JEQ12_007311 (Phosphatidylethanolamine-binding protein 1) in Ovis aries

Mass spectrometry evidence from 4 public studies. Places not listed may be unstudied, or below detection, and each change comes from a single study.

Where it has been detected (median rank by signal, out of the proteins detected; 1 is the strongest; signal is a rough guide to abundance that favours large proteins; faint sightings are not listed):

  liver | #35 of 4800 (1 study)
  lymphatic muscle cells | #79 of 770 (1 study)
  sperm | #230 of 580 (1 study)

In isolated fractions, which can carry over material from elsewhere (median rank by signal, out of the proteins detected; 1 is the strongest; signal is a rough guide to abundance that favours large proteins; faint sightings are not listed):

  amniotic epithelial cells, microvesicle-depleted culture medium | #89 of 2100 (1 study)
  amniotic epithelial cells, culture medium | #410 of 2400 (1 study)